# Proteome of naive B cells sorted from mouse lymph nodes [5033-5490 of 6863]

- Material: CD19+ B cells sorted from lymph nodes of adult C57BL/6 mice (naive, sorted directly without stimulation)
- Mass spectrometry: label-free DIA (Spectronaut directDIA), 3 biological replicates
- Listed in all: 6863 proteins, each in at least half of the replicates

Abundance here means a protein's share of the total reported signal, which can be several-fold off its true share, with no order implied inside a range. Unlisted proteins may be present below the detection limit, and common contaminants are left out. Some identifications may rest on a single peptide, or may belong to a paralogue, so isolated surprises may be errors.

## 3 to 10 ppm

- Aars2
- Abca3
- Adat3
- Afg1l
- Agtpbp1
- Ahsa2
- Alg8
- Amfr
- Ankmy2
- Ankrd54
- Ap4b1
- Ap4e1
- Arap2
- Arg1
- Arhgap12
- Arhgap24
- Arl5a
- Arl6ip1
- Arnt
- Arrdc1
- Asb6
- Ascc1
- Asf1b
- Atpaf2
- Aven
- B3GNT2
- Bag4
- Bbx
- Bckdhb
- Bcl6
- Birc3
- Bltp2
- Btd
- C2cd4a
- Cabin1
- Casp9
- Ccdc117
- Ccdc174
- Ccdc43
- Ccnl1
- Cd36
- Chchd1
- Chmp7
- Cibar1
- Clasrp
- Cmss1
- Cnih4
- Comp
- Cox15
- Crlf2
- Crtc1
- Cryz
- Cxcr5
- Dalrd3
- Dcakd
- Dclk2
- Dcp2
- Dda1
- Ddb2
- Ddx19b
- Dennd11
- Dgkd
- Dhdh
- Diaph2
- Dipk1a
- Dlec1
- Dnajc1
- Dnase2
- Dph5
- Dtnbp1
- Dym
- Eef1akmt1
- Egln1
- Ei24
- Eif1b
- Elk4
- Emc4
- Ergic2
- Esco1
- Flcn
- Foxn3
- Fuca1
- Fxn
- Gatad1
- Gdap2
- Gipc1
- Glrx5
- Golga7
- Gorasp1
- Gpcpd1
- H2-Q8
- H2bc3
- Haus7
- Hdac8
- Heca
- Hells
- Hemk2
- Hide1
- Hif1an
- Hikeshi
- Hint3
- Hirip3
- Hsd17b7
- Hsh2d
- Htatip2
- Ift22
- Ighg1
- Ighv1-69
- Igkv5-48
- Iglc2
- Il2rg
- Ino80b
- Itfg1
- Jak2
- Jmjd7
- Kbtbd2
- Kdm5c
- Kdm6a
- Kidins220
- Kmt2e
- Lamtor4
- Lclat1
- Ldlrap1
- Leng1
- Lipa
- Lrrfip2
- Lsm1
- Mapkap1
- Med18
- Med30
- Med6
- Mgat2
- Micall1
- Micu1
- Mipep
- Mknk1
- Mllt1
- Mllt10
- Mlxip
- Mmaa
- Morf4l2
- Mrm1
- Mrpl30
- Mrpl32
- Mrpl33
- Mrpl54
- Mrps10
- Mrps14
- Mrps18a
- Mrps6
- Msl2
- Mtif3
- Mto1
- Mtres1
- Mus81
- Mvb12a
- Myl1
- Myo9a
- Mysm1
- Nabp1
- Nagpa
- Ncapd2
- Nckipsd
- Ndrg1
- Nedd4
- Nkiras2
- Nmt2
- Nopchap1
- Nsd1
- Nudt8
- Nufip2
- Nxn
- Ogfod3
- Orc2
- Oxa1l
- P01630, Ig kappa chain V-II region 7S34.1
- P01804, Ig heavy chain V-III region HPC76
- Pam16
- Pank1
- Paox
- Pdp2
- Phaf1
- Pibf1
- Pigo
- Pik3ca
- Pisd
- Pitpnm2
- Pknox1
- Pld3
- Plxnb2
- Pms1
- Polr2j
- Polr2l
- Polr2m
- Polr3k
- Pop5
- Pphln1
- Ppp2r2d
- Prdm10
- Prkce
- Prps1l1
- Psmg4
- Ptcd1
- Ptrhd1
- Pttg1ip
- Pus3
- Pxdc1
- Q91V76, Ester hydrolase C11orf54 homolog
- Q9CYI0, Protein Njmu-R1
- R3hcc1l
- Rab32
- Rabl3
- Rap2b
- Rasa4
- Rbsn
- Rce1
- Rflnb
- Rgl2
- Rgs10
- Riok2
- Rmnd1
- Rnaset2a/Rnaset2b
- Rpain
- Rpl37
- Rps6kb1
- Rsl24d1
- Rsrc1
- Rwdd4
- Rxra
- Secisbp2
- Sesn3
- Setd7
- Sigmar1
- Sik3
- Sinhcaf
- Slain1
- Slamf7
- Slc25a15
- Slc25a17
- Slc25a45
- Slc30a7
- Slc35b2
- Slc4a2
- Slc9a1
- Spart
- Spata6
- Spn
- Stard3nl
- Supt7l
- Surf1
- Syne1
- Tada2b
- Tada3
- Taf11
- Tango6
- Tbc1d25
- Tcf3
- Tdrd3
- Tent2
- Tespa1
- Tgfbi
- Tigar
- Tm6sf1
- Tm9sf1
- Tmem115
- Tmem126b
- Tmem245
- Tmem258
- Tmem63a
- Tnfrsf13c
- Trappc14
- Trappc2
- Triobp
- Trip4
- Tspan31
- Ttc39b
- Tti1
- Tubgcp5
- Txnip
- Txnrd3
- Tyw1
- Ube2a
- Ubn1
- Ugcg
- Usb1
- Usp12
- Vcpkmt
- Vma12
- Vma21
- Vmp1
- Vps13b
- Vti1a
- Wdr13
- Wdr45b
- Wrap53
- Xpa
- Yipf3
- Ypel5
- Zbtb1
- Zc3h3
- Zcchc4
- Zdhhc13
- Zdhhc17
- Zer1
- Zfyve1
- Zfyve19
- Zmym3
- Znf106
- Znf24
- Znf276
- Znf451
- Znf639
- Znhit6

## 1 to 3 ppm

- Abcc4
- Abl1
- Adat1
- Aff4
- Aktip
- Arl2bp
- Atf2
- Bap1
- Bcl3
- Bcl9l
- Bnip2
- Btg1
- C1galt1c1
- Camkk2
- Casp7
- Cbx4
- Ccdc71
- Ccr6
- Cep44
- Cep78
- Cfl2
- Ciao2a
- Clcn3
- Clpb
- Clu
- Coq4
- Csad
- Daglb
- Dennd5a
- Derl2
- Dusp11
- Eef2k
- Endod1
- Erlec1
- F8a1
- Fam118b
- Fam120c
- Fbxo6
- Flywch1
- Gna11
- Gpat4
- Gpn2
- Grsf1
- Gse1
- Gtf2a1
- Gtf2a2
- Gtf2h3
- Haus2
- Hip1
- Hook1
- Icmt
- Inpp4b
- Irgm2
- Isca1
- Itgav
- Katnb1
- Kctd10
- Kifc1
- L3mbtl2
- Lax1
- Lias
- Lin54
- Lin9
- Lrrc14
- Lrrc8a
- Map2k5
- Mapk7
- Mbtd1
- Med22
- Mien1
- Mrpl34
- mt-Nd2
- Myl6b
- Naa20
- Ndor1
- Nepro
- Nr2c2ap
- Nudt15
- P01796, Ig heavy chain V-III region A4
- Pcyox1l
- Peak1
- Pecr
- Phospho2
- Plaat3
- Plpp6
- Ppp2r3c
- Prkag2
- Prkx
- Ptpmt1
- Ptpre
- Q5XFZ0, UPF0711 protein C18orf21 homolog
- Q922M7, Ashwin
- Rabepk
- Rad18
- Rb1cc1
- Rere
- Retreg1
- Retreg2
- Rnf123
- Romo1
- Rrm2b
- Senp6
- Sergef
- Serhl
- Sf3b5
- Slc25a32
- Slc25a46
- Slc35c1
- Slc38a1
- Slc66a3
- Slfn8
- Smcr8
- Smn1
- Snupn
- Specc1l
- Sppl2a
- Srf
- Ssna1
- St14
- Stambp
- Stx17
- Tab2
- Tceanc2
- Tex264
- Timm21
- Tmem131l
- Tmem177
- Tmem243
- Tor2a
- Trub1
- Tsen2
- Tspan14
- Ttc14
- Tyw5
- Ube2d1
- Ube3b
- Ubl7
- Uqcc2
- Urgcp
- Xiap
- Yipf5
- Zbtb40
- Zdhhc5
- Zfp91
- Zng1